# Xenopus laevis rps15a.S 40S ribosomal protein S15a

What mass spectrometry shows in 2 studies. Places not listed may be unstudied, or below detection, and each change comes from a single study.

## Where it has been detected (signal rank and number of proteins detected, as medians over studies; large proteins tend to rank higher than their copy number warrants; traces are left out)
* D11 blastomere: rank 92 of 430 (1 study)
* blastomeres: rank 48 of 100 (1 study)

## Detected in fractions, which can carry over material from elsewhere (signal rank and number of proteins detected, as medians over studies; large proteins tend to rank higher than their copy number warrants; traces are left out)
* D11 blastomere, aspirated subcellular portion: rank 180 of 1200 (1 study)